Title: Chlorocebus sabaeus GTF2I General transcription factor IIi

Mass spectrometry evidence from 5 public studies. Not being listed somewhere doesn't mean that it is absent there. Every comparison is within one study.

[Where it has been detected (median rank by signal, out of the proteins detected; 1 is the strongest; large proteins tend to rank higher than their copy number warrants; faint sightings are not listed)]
- Vero E6 cells	#270 of 5100 (2 studies, 260 to 280)
- Vero E6 cells (Chlorocebus sabaeus with Severe acute respiratory syndrome coronavirus 2)	#410 of 4300 (4 studies, 240 to 670)
- COS-7 cells	#790 of 7900 (1 study)